**CDK19 Protein kinase domain-containing protein, Gallus gallus [A0A1D5PRQ9]**

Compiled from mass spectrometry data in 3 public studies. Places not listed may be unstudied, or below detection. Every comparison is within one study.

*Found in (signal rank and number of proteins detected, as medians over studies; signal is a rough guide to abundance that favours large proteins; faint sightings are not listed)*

• bursa of Fabricius (Gallus gallus with Reticuloendotheliosis virus): no. 3400 of 5600 (1 study)
• DT40 cells: no. 3600 of 6100 (1 study)
• chondrogenic micromass culture: no. 3600 of 5900 (1 study)

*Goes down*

• chondrogenic micromass cultures from chicken embryonic limb bud chondroprogenitor cells | day 15 vs day 1 of chondrogenic culture | 2.7-fold (n=3)